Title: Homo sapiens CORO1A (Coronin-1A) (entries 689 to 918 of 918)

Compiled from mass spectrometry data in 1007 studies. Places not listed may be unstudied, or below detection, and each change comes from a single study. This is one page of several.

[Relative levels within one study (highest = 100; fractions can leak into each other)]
• fractions of MDA-MB-231 cells: small extracellular vesicles 100, motile vesicles 44, blebbisomes 42, large extracellular vesicles 41

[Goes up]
• 22Rv1 prostate cancer cells vs benign RWPE-1 cells, both in MEM, in human 22Rv1 prostate cancer cells vs human RWPE-1 benign prostate epithelial cells: 3.4x (n=3)
• doxycycline-induced EWSR1-FLI1 knockdown vs untreated, in human A673 Ewing sarcoma cells with doxycycline-inducible EWSR1-FLI1 shRNA: 1.9x (n=3)
• Crohn's disease affected area vs control, in ascending colon biopsies from pediatric patients: 1.8x (n=32)
• ulcerative colitis affected area vs control, in ascending colon biopsies from pediatric patients: 2.2x (n=30)
• ulcerative colitis affected area vs non-affected area, in ascending colon biopsies from pediatric patients: 1.9x (n=9)
• SARS-CoV-2 infection vs mock, in primary human brain astrocytes cultured from healthy cortical tissue: 1.4x (n=3)
• HIV-1 and SARS-CoV-2 co-infection vs mock, in primary human brain astrocytes cultured from healthy cortical tissue: 1.5x (n=3)
• activated platelet-rich plasma vs platelet-poor plasma, in blood plasma fractions of elderly patients after depletion of abundant proteins: 23x (n=32)
• 7 days storage vs immediate processing, citrate tube, in large extracellular vesicles isolated from blood plasma of healthy adults: 3x (n=3)
• end of surgery vs before surgery, in serum of patients undergoing elective major surgery: 2.1x (n=20)
• SARS-CoV-2 infection vs mock, both vehicle-treated, in primary normal human bronchial epithelial cells (NHBE) grown in culture: 1.8x (n=6)
• BT-549 triple-negative breast cancer cells vs non-tumorigenic MCF-10A cells, in human BT-549 breast cancer cells vs human MCF-10A breast epithelial cells: 3.7x (n=9)
• SARS-CoV-2 infection (24 h) vs mock, in human Calu-3 cells: 1.6x (n=3)
• hESC-macrophage engraftment vs no macrophages, day 3, in engineered cardiac microtissues from human embryonic stem cell-derived cardiomyocytes and fibroblasts: quantified only in Macrophage day 3 (n=7)
• complicated lesion vs healthy artery, in human carotid artery tissue: quantified only in Complicated lesion (n=5)
• complicated lesion vs atheromatous plaque, in human carotid artery tissue: quantified only in Complicated lesion (n=5)
• TWS119 (7 µmol/L) vs DMSO, in chronically stimulated human primary CD8+ T cells expanded in culture: 1.7x (n=3)
• day 43 vs day 0 of differentiation, in human cerebral organoids derived from stem cells: 1.7x (n=4)
• day 70 vs day 0 of differentiation, in human cerebral organoids derived from stem cells: 2.2x (n=4)
• day 120 vs day 0 of differentiation, in human cerebral organoids derived from stem cells: 2.1x (n=4)
• subarachnoid hemorrhage vs control, in cerebrospinal fluid from human patients: 2.5x (n=4)
• inflamed Crohn's disease vs non-IBD control, in colon mucosa from surgical resections of humans: 2.2x (n=8)
• colorectal adenocarcinoma vs matched benign colonic mucosa, in colorectal adenocarcinoma tissue of colorectal cancer patients vs colonic mucosa of colorectal cancer patients: 1.7x (n=15)
• neurons vs neural progenitor cells, in cortical neurons differentiated from human induced pluripotent stem cells vs neural progenitor cells differentiated from human induced pluripotent stem cells: 8.5x (n=6)
• cortical organoids (IDMA medium) vs undifferentiated iPSCs, in 10-week cortical organoids differentiated from human induced pluripotent stem cells vs human induced pluripotent stem cells (UCLiOO017-A-1 line): 17x (n=3)
• cortical organoids (BrainPhys medium) vs undifferentiated iPSCs, in 10-week cortical organoids differentiated from human induced pluripotent stem cells vs human induced pluripotent stem cells (UCLiOO017-A-1 line): 12x (n=3)
• 14 days of differentiation (PBS) vs undifferentiated, in human neural stem cells differentiated in culture for 14 days vs human neural stem cells in culture: 2.7x (n=3)
• active eosinophilic esophagitis vs controls without active disease, in esophageal biopsies from people: 3.6x (n=15)
• Barrett's esophagus vs normal esophagus, in esophageal biopsies from humans: 1.8x (n=5)
• eosinophilic esophagitis vs healthy control, in esophageal epithelial biopsies from adults: 2.4x (n=10)
• 5 µM FRB44 vs untreated, in patient-derived GNS166 glioma stem cells cultured as adherent neural stem cell cultures: 3.3x (n=4)
• 5 µM FRB56 vs untreated, in patient-derived GNS166 glioma stem cells cultured as adherent neural stem cell cultures: 3.4x (n=4)
• KRAS G12D vs wild-type KRAS expression, in human HEK293 Flp-In T-REx cells with tetracycline-induced KRAS-APEX2 fusion: 2.3x (n=3)
• KRAS G13D vs wild-type KRAS expression, in human HEK293 Flp-In T-REx cells with tetracycline-induced KRAS-APEX2 fusion: 2.6x (n=3)
• COX6B1 knockout vs wild type, in human HEK293 cells: 1.7x (n=3)
• ATP5F1B knockout vs wild type, in human HEK293 cells: 2x (n=3)
• hypoxia (1% O2, 1 week) vs normoxia (21% O2), in human HEK293 wild-type cells: 2x (n=3)
• DMAC1 knockout vs wild type, in human HEK293T cells: 1.5x (n=3)
• 14 days on 3D PDMS scaffolds vs day 0, in CD34-positive hematopoietic stem cells from mobilized peripheral blood of healthy donors, expanded in vitro: 1.9x (n=4)
• day 12 of HC3X differentiation vs day 0 undifferentiated, in human induced pluripotent stem cells undergoing hepatogenic differentiation: 4.1x (n=4)
• ATRA (10 µM, 72 h) vs no ATRA, wild type, in human HL-60 cells: 2.9x (n=2)
• induced hepatocytes vs iPSCs, both control, in induced hepatocytes differentiated from human iPSCs in culture vs human induced pluripotent stem cells: 2.8x (n=5)
• Ngn2-induced neurons (18 days) vs hiPSCs, in human hiPSC-derived Ngn2-induced neurons vs human hiPSCs: 14x (n=2)
• day 1 vs day 0 of neuronal differentiation, in H9 human embryonic stem cells differentiating into induced neurons by NGN2 induction: 1.7x (n=2)
• day 2 vs day 0 of neuronal differentiation, in H9 human embryonic stem cells differentiating into induced neurons by NGN2 induction: 1.9x (n=2)
• day 4 vs day 0 of neuronal differentiation, in H9 human embryonic stem cells differentiating into induced neurons by NGN2 induction: 1.7x (n=2)
• day 6 vs day 0 of neuronal differentiation, in H9 human embryonic stem cells differentiating into induced neurons by NGN2 induction: 2.4x (n=2); this study has 3 more such comparisons
• 9 days of differentiation vs undifferentiated iPSCs, in human iPSC-derived NGN2-induced glial-free excitatory neurons (igNeurons) differentiated from iPSCs: 14x (n=3)
• day 15 vs day 9 of differentiation, in human iPSC-derived NGN2-induced glial-free excitatory neurons (igNeurons) differentiated from iPSCs: 1.6x (n=3)
• day 40 neurons vs undifferentiated iPSCs, in human iPSC-derived NGN2-induced glial-free excitatory neurons (igNeurons) differentiated from iPSCs: 24x (n=3)
• day 7 of neuronal induction vs undifferentiated iPSCs, in human iPSC-derived cells carrying doxycycline-inducible NGN2, cultured feeder-free: 8.7x (n=3)
• day 14 of neuronal induction vs undifferentiated iPSCs, in human iPSC-derived cells carrying doxycycline-inducible NGN2, cultured feeder-free: 24x (n=3)
• aneurysm tissue without thrombus vs control aorta, in infrarenal abdominal aorta tissue from human adults: 12x (n=5)
• lesional vs non-lesional skin of psoriasis patients, in laser-microdissected inner epidermis (excluding stratum corneum) of human skin biopsies: 2.3x (n=8)
• lesional psoriasis skin vs healthy control skin, in laser-microdissected inner epidermis (excluding stratum corneum) of human skin biopsies: 2.9x (n=8)
• Crohn's disease vs healthy control, in intestinal biopsies (ileum or colon) from newly diagnosed, treatment-naive patients and healthy controls: 1.8x (n=67)
• JC polyomavirus infection (day 21) vs mock infection, in small extracellular vesicles from the supernatant of human iPSC-derived astrocytes: 1.7x (n=4)
• JC polyomavirus infection (day 28) vs mock infection, in small extracellular vesicles from the supernatant of human iPSC-derived astrocytes: 2.2x (n=4)
• day 3 of neuronal differentiation vs undifferentiated iPSCs, in human KOLF2.1J iPSCs differentiated into neurons in culture: 1.5x (n=5)
• day 7 of neuronal differentiation vs undifferentiated iPSCs, in human KOLF2.1J iPSCs differentiated into neurons in culture: 4.2x (n=5)
• day 10 of neuronal differentiation vs undifferentiated iPSCs, in human KOLF2.1J iPSCs differentiated into neurons in culture: 8.3x (n=5)
• day 14 of neuronal differentiation vs undifferentiated iPSCs, in human KOLF2.1J iPSCs differentiated into neurons in culture: 14x (n=5); this study has 2 more such comparisons
• day 5 vs day 0 of doxycycline-induced NGN3 differentiation, in human NGN3-inducible iPSC-derived neurons (NGN3m line) differentiated in culture: 2.8x (n=3)
• day 5 vs day 3 of doxycycline-induced NGN3 differentiation, in human NGN3-inducible iPSC-derived neurons (NGN3m line) differentiated in culture: quantified only in Day 5 (n=3)
• chronic BRAF-inhibitor resistant vs parental, both DMSO-treated, in human K029A melanoma cells: 4.3x (n=3)
• PMA vs untreated, in SNORD91A-inactivated cells, in human K562 cells with SNORD91A gene inactivated: 1.7x (n=4)
• MYLIP knockdown vs non-targeting control, in lysosomes isolated by Lyso-IP from human K562 CRISPRi cells (total lysosomal extract): 1.4x (n=3)
• LIN28A shRNA knockdown vs scrambled shRNA, in human imatinib-resistant ImR K562 cells transduced with shRNA: 1.5x (n=3)
• chromophobe renal cell carcinoma tumour vs adjacent healthy kidney tissue, in adjacent non-tumour kidney tissue from patients with chromophobe renal cell carcinoma: 3.2x (n=10)
• diabetic kidney disease vs non-diseased kidney, in formalin-fixed paraffin-embedded kidney explant tissue from humans: 2.3x (n=5)
• lymphocyte-rich hepatocellular carcinoma vs adjacent normal tissue, in formalin-fixed paraffin-embedded liver tissue from patients with hepatocellular carcinoma: 5.4x (n=13)
• severe alcohol-related hepatitis vs healthy liver, in RIPA-soluble protein fraction of human liver tissue: 3.7x (n=11)
• alcohol-related cirrhosis vs healthy liver, in RIPA-soluble protein fraction of human liver tissue: 1.9x (n=11)
• severe alcohol-related hepatitis vs alcohol-related cirrhosis, in RIPA-soluble protein fraction of human liver tissue: 2x (n=12)
• severe alcohol-related hepatitis vs healthy liver, in RIPA-insoluble protein fraction of human liver tissue: 3.9x (n=11)
• autoimmune hepatitis vs metabolic dysfunction-associated steatotic liver disease, in liver tissue of adults: 1.8x (n=15)
• day 15 of differentiation vs day 0, wild type, in human LUHMES cells differentiated towards neurons in culture: 12x (n=3)
• 100 nM crenolanib vs DMSO control, in extracellular vesicles secreted by human MOLM-14 acute myeloid leukemia cells: 1.6x (n=3)
• 10 nM crenolanib plus 50 nM HPI-1 vs DMSO control, in extracellular vesicles secreted by human MOLM-14 acute myeloid leukemia cells: 1.4x (n=3)
• day 21 neural stem cells vs day 0 iPSCs, in 3D neural stem cell spheroids derived from human SBAD2 iPSCs by neural induction vs human SBAD2 induced pluripotent stem cells: 1.6x (n=5)
• pancreatic ductal adenocarcinoma vs normal, in formalin-fixed paraffin-embedded pancreas tissue from people: 5.8x (n=9)
• day 59 duct-like organoids vs day 13 pancreatic progenitors, in pancreatic cells differentiated in vitro from human embryonic stem cell line HUES8: 2x (n=3)
• 500 nM brequinar (7 days) vs DMSO, in human PaTu-8902 pancreatic cancer cells: 1.4x (n=3)
• PC3 prostate cancer cells vs benign RWPE-1 cells, both in MEM, in human PC3 prostate cancer cells vs human RWPE-1 benign prostate epithelial cells: 5.5x (n=3)
• doxycycline-induced EWSR1-FLI1 knockdown vs untreated, in human POE Ewing sarcoma cells with doxycycline-inducible EWSR1-FLI1 shRNA: 1.6x (n=3)
• signet ring carcinoma cells vs non-cancerous epithelial cells, in laser-microdissected cells from formalin-fixed prostate tissue of a patient with signet ring cell carcinoma: 2.7x (n=3)
• 12 h after enzymatic dissociation vs undissociated monolayer, in human induced pluripotent stem cell-derived retinal pigment epithelium monolayers: 1.4x (n=3)
• 48 h after enzymatic dissociation vs undissociated monolayer, in human induced pluripotent stem cell-derived retinal pigment epithelium monolayers: 2.6x (n=3)
• differentiated vs undifferentiated, wild type, in human SH-SY5Y neuroblastoma cells: 1.8x (n=3)
• FT671 vs DMSO, undifferentiated, in human SH-SY5Y neuroblastoma cells: 1.7x (n=3)
• skin incision vs contralateral non-incised skin, in skin biopsies of human volunteers: 3.8x (n=21)
• 2 days after wounding vs 1 day after wounding, in full-thickness skin biopsies from leg wounds of healthy older adults: 2.9x (n=14)
• 7 days after wounding vs 1 day after wounding, in full-thickness skin biopsies from leg wounds of healthy older adults: 2.6x (n=14)
• periprosthetic joint infection vs non-infectious arthroplasty failure, in sonicate fluid from arthroplasty components removed at revision surgery from people: 4.9x (n=24)
• 4 days vs 0 min of differentiation, in human pluripotent stem cells differentiating into cerebral organoids: 1.5x (n=4)
• 8 days vs 0 min of differentiation, in human pluripotent stem cells differentiating into cerebral organoids: 1.6x (n=4)
• day 60 vs day 40, in intact dorsal forebrain-enriched telencephalic organoids grown from human H9 embryonic stem cells: 1.4x (n=3)
• day 90 vs day 60, in intact dorsal forebrain-enriched telencephalic organoids grown from human H9 embryonic stem cells: 1.3x (n=3)
• TNF plus cycloheximide (4 h) vs before treatment, in culture supernatant of human THP-1 cells: 1.7x (n=4)
• type B3 thymoma vs type A thymoma, in human thymus tissue: 2.5x (n=5)
• squamous cell carcinoma vs basal cell carcinoma, in tumour interstitial fluid from human skin tumour biopsies: 3x (n=7)
• U266 EVs vs MM.1s EVs, in extracellular vesicles from human U266 multiple myeloma cells vs extracellular vesicles from human MM.1s multiple myeloma cells: 1.5x (n=3)
• reconditioning with whole blood vs decellularized, in tissue-engineered human veins: 3x (n=15)

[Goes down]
• 2-cell embryo vs germinal vesicle oocyte, in human oocytes and preimplantation embryos from clinically discarded material: 87x (n=2)
• dBET6-resistant vs parental, in human A1847 ovarian cancer cells: 4x (n=4)
• adrenocortical tumour vs normal adrenal tissue, in adrenal gland tissue from children: 1.6x (n=32)
• Alzheimer's disease vs age-matched controls, in angular gyrus of human brain, sarkosyl-insoluble fraction: 2.1x (n=44)
• osteogenic induction for 14 days vs growth medium (day 0), mock control cells, in human ASC/TERT1 adipose-derived mesenchymal stem cells carrying an empty vector: 2.6x (n=3)
• osteogenic induction for 14 days vs growth medium (day 0), control shRNA cells, in human ASC/TERT1 adipose-derived mesenchymal stem cells carrying a control shRNA vector: 2.4x (n=3)
• EBV infection (2 days) vs uninfected, in primary B cells isolated from human peripheral blood and cultured: 1.5x (n=3)
• EBV infection (4 days) vs uninfected, in primary B cells isolated from human peripheral blood and cultured: 2.3x (n=3)
• EBV infection (7 days) vs uninfected, in primary B cells isolated from human peripheral blood and cultured: 2.4x (n=3)
• EBV infection (14 days) vs uninfected, in primary B cells isolated from human peripheral blood and cultured: 2.7x (n=3)
• EBV infection (28 days) vs uninfected, in primary B cells isolated from human peripheral blood and cultured: 2.7x (n=3)
• ML-792 (SUMOi) vs DMSO, 24 h after induction, in chromatin fraction of human BLaER1 cells: 1.6x (n=3)
• differentiated cells vs stem cells, in differentiated epithelial cells of human colon organoids grown in vitro vs stem cells of human colon organoids grown in vitro: 3.2x (n=3)
• goblet cells vs stem cells, in goblet cells of human colon organoids grown in vitro vs stem cells of human colon organoids grown in vitro: 1.6x (n=3)
• covalent PIN1 inhibitor CL71 vs DMSO, in cultured human cells: 1.3x (n=2)
• 30 days of differentiation vs undifferentiated stem cells, in human neocortex-derived neuroepithelial stem cell cultures: 2.6x (n=3)
• 60 days of differentiation vs undifferentiated stem cells, in human neocortex-derived neuroepithelial stem cell cultures: 4.8x (n=3)
• 90 days of differentiation vs undifferentiated stem cells, in human neocortex-derived neuroepithelial stem cell cultures: 3.1x (n=3)
• 120 days of differentiation vs undifferentiated stem cells, in human neocortex-derived neuroepithelial stem cell cultures: 9.7x (n=2)
• 3D bioreactor vs 2D plate culture, supermeres, in conditioned medium of human DiFi colorectal cancer cells: quantified only in Supermere 2D (n=3)
• embryoid bodies vs iPSCs, in embryoid bodies differentiated from human hi12 iPSCs vs human hi12 induced pluripotent stem cells: 2.3x (n=3)
• embryoid body differentiation vs undifferentiated stem cells, in embryoid bodies differentiated from human HS980 embryonic stem cells vs human HS980 embryonic stem cells: 1.5x (n=3)
• invasive carcinoma vs FOXJ1-negative epithelium, in laser-microdissected epithelial cells from human fallopian tube lesions and high-grade serous carcinoma: 2.8x (n=6)
• Alzheimer's disease (Braak 4-6) vs non-demented controls (Braak 0-3), in frontal cortex tissue homogenates from human donors: 1.8x (n=30)
• cerebral amyloid angiopathy vs non-demented controls (Braak 0-3), in frontal cortex tissue homogenates from human donors: 2.2x (n=5)
• TM9SF2 knockdown vs non-targeting shRNA control, in human H460 lung cancer cells: 1.8x (n=3)
• USP18 knockout vs wild type, both treated with IFN, in human HAP1 cells: 1.5x (n=3)
• IFNα2a vs untreated, in USP18 knockout, in human HAP1 cells: 1.6x (n=3)
• gefitinib-resistant HCC827/GR vs parental HCC827, in human HCC827 lung adenocarcinoma cells: 5.1x (n=3)
• TGFB1 (10 ng/mL, 48 h) vs untreated, in human HCCLM3 hepatocellular carcinoma cells: 3.4x (n=3)
• BRG1 knockout after 8 months vs early time point, in human HCT116 colorectal cancer cells: 2.5x (n=2)
• CB039 (24 h) vs DMSO, in human HCT-116 colon cancer cells: 1.9x (n=4)
• chronic heat stress 39 °C for 1 day vs 37 °C, wild type, in human HEK293T cells: 2x (n=3)
• day 11 vs day 7 of culture, in human hematopoietic stem cells cultured ex vivo: 2.9x (n=4)
• JMJD5 (KDM8) knockout vs wild type, in human HepG2 cells: 2.1x (n=3)
• PHD2 and GSTP1 double knockout vs control, in human HT29 colorectal cancer cells: 2.5x (n=3)
• 10 µM DUBTAC A1 (48 h) vs DMSO, in human Huh7 cells: 2.2x (n=3)
• replicative senescent vs proliferative, both ATP-supplemented, in NP-40-soluble fraction of human IMR90 lung fibroblasts: 1.7x (n=4)
• Inflachromene (5 days) vs untreated, in proliferative early-passage human IMR90 lung fibroblasts: 1.7x (n=3)
• DMAG-17 (3 days) vs untreated, in proliferative early-passage human IMR90 lung fibroblasts: 1.6x (n=3)
• serum starvation (0.01% FBS, 1 day) vs complete medium, in proliferative early-passage human IMR90 lung fibroblasts: 1.8x (n=3)
• inducible KRAB-dCas9 line vs parental line, in human kucg_2 induced pluripotent stem cells: 22x (n=3)
• day 17 of differentiation vs day 0, in human induced pluripotent stem cells differentiated into keratinocytes in culture: 3.1x (n=5)
• day 7 of differentiation vs day 0 iPSCs, in human Ff-I01 iPSCs differentiated into hepatocyte-like cells in 2D culture: 3.6x (n=3)
• day 9 of differentiation vs day 0 iPSCs, in human Ff-I01 iPSCs differentiated into hepatocyte-like cells in 2D culture: 3.9x (n=3)
• day 11 of differentiation vs day 0 iPSCs, in human Ff-I01 iPSCs differentiated into hepatocyte-like cells in 2D culture: 6.2x (n=3)
• day 13 of differentiation vs day 0 iPSCs, in human Ff-I01 iPSCs differentiated into hepatocyte-like cells in 2D culture: 7x (n=3); this study has 2 more such comparisons
• basal-out suspension culture vs Matrigel culture, both in differentiation medium for 6 days, in human jejunal enteroids derived from adult stem cells: 2.7x (n=4)
• apical-out suspension culture vs Matrigel culture, both in differentiation medium for 6 days, in human jejunal enteroids derived from adult stem cells: 2x (n=4)
• CTL019 CAR-T cells (3 days) vs no CAR-T cells, non-targeting control, in human JeKo-1 mantle cell lymphoma cells with CRISPR activation: 1.6x (n=3)
• ATP6V1E1 knockdown vs non-targeting control, in lysosomes isolated by Lyso-IP from human K562 CRISPRi cells (total lysosomal extract): 2.5x (n=3)
• imatinib-resistant ImR vs parental K562, both drug-free, in human K562 chronic myeloid leukemia cells and their imatinib-resistant derivative ImR: 2.4x (n=4)
• LIN28A overexpression vs empty vector, in human K562 cells stably transduced with a lentiviral vector: 1.4x (n=3)
• differentiation day 1 (24 h) vs proliferating myoblasts (day -1), in immortalized human KM155C25 skeletal muscle satellite cells: 1.3x (n=3)
• differentiation day 2 (48 h) vs proliferating myoblasts (day -1), in immortalized human KM155C25 skeletal muscle satellite cells: 1.5x (n=3)
• differentiation day 3 (72 h) vs proliferating myoblasts (day -1), in immortalized human KM155C25 skeletal muscle satellite cells: 1.9x (n=3)
• differentiation day 4 (96 h) vs proliferating myoblasts (day -1), in immortalized human KM155C25 skeletal muscle satellite cells: 2.2x (n=3)
• hepatocellular carcinoma vs intrahepatic cholangiocarcinoma on normal liver, in fresh-frozen tumour tissue from patients with liver or bile duct cancers: 3.3x (n=6)
• 10 nM R1881 vs ethanol vehicle, in human LNCaP cells grown in charcoal-stripped serum medium: 1.7x (n=3)
• M1 macrophages vs monocytes, in monocyte-derived myeloid cells from healthy human blood donors vs monocytes from healthy human blood donors: 4.4x (n=3)
• M2 macrophages vs monocytes, in monocyte-derived myeloid cells from healthy human blood donors vs monocytes from healthy human blood donors: 3.9x (n=3)
• STARD7 shRNA knockdown vs control shRNA, in human MCF7 breast cancer cells: 1.7x (n=3)
• long-term estrogen-deprived (LTED) vs parental, both serum-starved and unstimulated, in human MCF7 breast cancer cells: 3.7x (n=3)
• tamoxifen-resistant (TAMR) vs parental, both serum-starved and unstimulated, in human MCF7 breast cancer cells: 5.5x (n=3)
• long-term estrogen-deprived (LTED) cells in their own estrogen-free medium vs parental cells in normal medium, in human MCF7 breast cancer cells: 3.3x (n=3)
• tamoxifen-resistant (TAMR) cells with 4-hydroxytamoxifen vs parental cells in normal medium, in human MCF7 breast cancer cells: 6.4x (n=3)
• long-term estrogen deprivation vs parental regular medium, in human MCF7 breast cancer cells: 3.6x (n=3)
• radioresistant vs parental (radiosensitive), in human MDA-MB-231 triple-negative breast cancer cells: 3.1x (n=3)
• CD44 siRNA knockdown vs control, in human MDA-MB-468 breast cancer cells: 1.3x (n=3)
• day 10 vs day 1 of differentiation, without IGF1, in primary human myotubes differentiated in culture from skeletal muscle myoblasts in serum-free medium: 3.9x (n=4)
• day 10 vs day 1 of differentiation, with IGF1, in primary human myotubes differentiated in culture from skeletal muscle myoblasts in serum-free medium: 2x (n=4)
• ALKAL2 with lorlatinib vs ALKAL2 alone, 24 h, in human NB1 neuroblastoma cells: 1.4x (n=2)
• long-term zinc treatment vs untreated, in human PC-3 prostate cancer cells: 2.2x (n=3)
• day 18 vs day 0 of neuronal induction, 2D culture, in human ReNcell neural stem cells differentiated into neurons: 1.5x (n=2)
• day 18 vs day 0 of neuronal induction, 3D culture, in human ReNcell neural stem cells differentiated into neurons: 1.3x (n=2)
• Sjögren's disease vs healthy controls, in saliva of adult women: 3.6x (n=19)
• leiomyosarcoma vs undifferentiated pleomorphic sarcoma, in formalin-fixed paraffin-embedded soft tissue sarcoma tumours from patients: 3x (n=10)
• synovial sarcoma vs undifferentiated pleomorphic sarcoma, in formalin-fixed paraffin-embedded soft tissue sarcoma tumours from patients: 4x (n=8)
• SW620 vs SW480 cells, in human SW620 colorectal adenocarcinoma cells vs human SW480 colorectal adenocarcinoma cells: 1.4x (n=3)
• chronic vs acute stimulation at day 8, in in vitro stimulated primary human T cells: 1.9x (n=3)
• M1 polarisation (IFN-γ and LPS) vs unpolarised M0, in serum-free conditioned medium from PMA-differentiated human THP-1 macrophages: 1.6x (n=3)
• 2% DMSO vs N2B27 medium without DMSO, in human naive pluripotent stem cells differentiated in 2D culture toward trophectoderm: 3.8x
• TBXT-inhibiting DARPin D4 vs control DARPin E3_5, both with non-targeting sgRNA, in human UM-Chor1 chordoma cells expressing Cas9: 3x (n=3)
• TBXT-inhibiting DARPin D4 vs control DARPin E3_5, both with IGFBP3 knockout, in human UM-Chor1 chordoma cells expressing Cas9: 2.7x (n=3)
• etoposide-resistant WERI-ETOR vs parental WERI-RB1, in human WERI-RB1 retinoblastoma cells: 3.3x (n=5)

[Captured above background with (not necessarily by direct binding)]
• nanoparticle set A enrichment vs no nanoparticles, in human cerebrospinal fluid peptides in the flow-through of mixed-mode anion exchange glycopeptide enrichment: 7.3x (n=2)
• WEL028 (1 µM, 48 h) probe pull-down vs DMSO vehicle, FES S700C knock-in, in WEL028 probe streptavidin pull-downs from human HL-60 cells differentiated towards macrophages with PMA (16 nM, 48 h): 4.6x (n=3)
• MFN2 pull-down vs IgG control pull-down, in wild-type cells, in anti-MFN2 immunoprecipitations from human MShef11 embryonic stem cells vs anti-IgG control immunoprecipitations from human MShef11 embryonic stem cells: 3.8x (n=3)
• EVI1 IP vs IgG IP, in 4x PLASS control cells, in anti-EVI1 immunoprecipitates from nuclear lysates of human MUTZ3 cells vs IgG control immunoprecipitates from nuclear lysates of human MUTZ3 cells: quantified only in EVI1 IP PLASS (n=3)
• anti-ORF1p pull-down vs mouse IgG pull-down, in pull-downs from Krukenberg carcinoma tumor tissue (ovary) of a patient, second affinity capture set with RNasin: quantified only in anti-ORF1p (n=3)
• surface biotinylation pull-down vs non-biotinylated control, in KMT2A-rearranged B-cell precursor acute lymphoblastic leukemia patient-derived xenograft cells isolated from spleens of NSG mice: quantified only in Biotinylated (n=11)
• anti-phospho-STAT3 (Y705) pull-down vs IgG control pull-down, scrambled siRNA, in pull-downs from human primary CD4+ T cells differentiated in culture into Th17 cells: quantified only in Scrambled pSTAT3 (n=4)

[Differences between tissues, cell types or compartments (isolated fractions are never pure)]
• primary adipocytes vs stromal vascular fraction, in Homo sapiens: 45x lower (n=7)
• density fraction 4 (endo-lysosomal-enriched EVs) vs fraction 1 (plasma membrane-enriched EVs), in extracellular vesicles isolated by density gradient from postmortem brain tissue of individuals with Alzheimer's disease: 1.6x higher (n=8)
• immune-enriched vs tumor-enriched cellular neighborhood, in archival FFPE triple-negative breast cancer tissue, laser-microdissected cellular neighborhoods: 9.3x higher (n=4)
• nucleus vs cytosol, resting cells, in Homo sapiens CD4+ T cells: 3.7x lower (n=3)
• membrane/organelle fraction vs cytosol, resting cells, in Homo sapiens CD4+ T cells: 3.1x lower (n=3)
• isolated cerebral vessels vs bulk cortical tissue, in cortical brain tissue of healthy adult humans: 11x lower (n=4)
• cortical plate vs ventricular zone, in microdissected layers of human developing neocortex: 4.6x higher (n=4, technical repeats)
• supermeres vs extracellular vesicle pellet, 3D culture, in conditioned medium of human DiFi colorectal cancer cells: quantified only in EV pellet 3D (n=3)
• epithelium overlying fibroblastic foci vs IPF alveoli, in laser-capture microdissected formalin-fixed lung tissue from humans: 1.6x lower (n=11)
• FOXJ1-positive vs FOXJ1-negative epithelium, in laser-microdissected epithelial cells from human fallopian tube lesions and high-grade serous carcinoma: 5x lower (n=25)
• fibroblasts vs iPSCs, in Homo sapiens: 2.7x lower (n=3)
• tumor cell regions vs cancer-associated fibroblast regions, in Homo sapiens: 2.5x lower (n=3)
• HCT116 vs HCT15 cells, both with BSA vehicle, in Homo sapiens: 14x lower (n=6)
• HT-29 cells vs iPSCs, in Homo sapiens: 2.3x lower (n=3)
• MCF-7 vs HEK293 cells, in Homo sapiens: 9.8x higher (n=3)
• MoVes vs small EVs, in extracellular vesicles from human MDA-MB-231 breast cancer cells: 2.2x lower (n=3)
• monocytes vs CD8+ T cells, in Homo sapiens: 1.6x lower (n=4)
• nucleus vs whole cell input, in human neural stem cells: 2.4x higher (n=4)
• nucleus vs cytosol, in human neural stem cells: 2.1x higher (n=4)
• hSYN1::dTomato+ neurons vs SOX2::EGFP+ progenitors at day 40, in Homo sapiens: 1.9x higher (n=3)
• hSYN1::dTomato+ neurons vs SOX2::EGFP+ progenitors at day 60, in Homo sapiens: 1.9x higher (n=3)
• hSYN1::dTomato+ neurons vs SOX2::EGFP+ progenitors at day 90, in Homo sapiens: 1.8x higher (n=3)
• hSYN1::dTomato+ neurons vs SOX2::EGFP+ progenitors at day 120, in Homo sapiens: 1.4x higher (n=3)
• stroma vs tumor epithelium, in Homo sapiens: 2.3x higher (n=15)
• large EVs vs small EVs, both from non-demented controls, in Homo sapiens prefrontal cortex: 5x higher (n=3, technical repeats)
• RKO cells vs iPSCs, in Homo sapiens: 1.5x lower (n=3)
• RS4;11 B-ALL cells vs EBV B lymphoblastoid cells, in Homo sapiens cell surface: 2.2x lower (n=3)
• skull vs vertebra, in Homo sapiens: 1.9x lower (n=15)
• subacromial bursa vs supraspinatus tendon, in Homo sapiens: 2.1x higher (n=7)
• synovial fluid vs blood plasma, in Homo sapiens: 7.8x higher (n=9)
• whole adipose tissue vs stromal vascular fraction, in Homo sapiens: 5.6x lower (n=7)

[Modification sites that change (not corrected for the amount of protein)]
• K214 acetylation (P31146): MS-275 (3 µM, 24 h) vs untreated, in human HAP1 cells: 1.6x higher (n=3)
• T424 phosphorylation (P31146): 30 min anti-IgM stimulation vs unstimulated, both with DMSO solvent, in human BL-2 Burkitt lymphoma cells: 1.6x lower (n=2)
• T424 phosphorylation (P31146): lipid-tethered Siglec-9 glycopolypeptide vs vehicle, both with LPS for 5 min, in CMAS knockout THP-1 macrophages stimulated with LPS: 2.2x higher (n=3)